# Bos taurus Jupiter microtubule associated homolog 1 (JPT1)

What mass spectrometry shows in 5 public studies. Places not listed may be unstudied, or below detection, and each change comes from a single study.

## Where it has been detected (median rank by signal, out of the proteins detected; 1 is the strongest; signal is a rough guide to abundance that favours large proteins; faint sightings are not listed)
• oocytes  no. 230 of 560 (1 study)
• myoblasts  no. 1800 of 4800 (1 study)
• testis  no. 1800 of 4400 (1 study)
• MDBK cells  no. 1700 of 3100 (1 study)
• cumulus cells  no. 1400 of 2100 (1 study)
• MDBK cells (Bos taurus with Caprine alphaherpesvirus 1)  no. 1800 of 3100 (1 study)